RLP29 – Receptor like protein 29 in Arabidopsis thaliana

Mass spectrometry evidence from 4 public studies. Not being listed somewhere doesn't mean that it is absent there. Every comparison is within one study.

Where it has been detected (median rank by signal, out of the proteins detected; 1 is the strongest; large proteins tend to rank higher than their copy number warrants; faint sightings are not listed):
  embryo: no. 300 of 1900 (1 study)
  seed: no. 2400 of 7800 (1 study)
  whole plant: no. 2800 of 10000 (1 study)

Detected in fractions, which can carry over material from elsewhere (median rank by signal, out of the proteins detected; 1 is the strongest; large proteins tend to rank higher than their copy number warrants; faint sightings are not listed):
  seed, polysomes: no. 1300 of 5300 (1 study)

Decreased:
  imbibed (48 h) vs freshly harvested seeds, polysomal fraction [seeds of Arabidopsis thaliana accession Col-0]: 4-fold (n=3)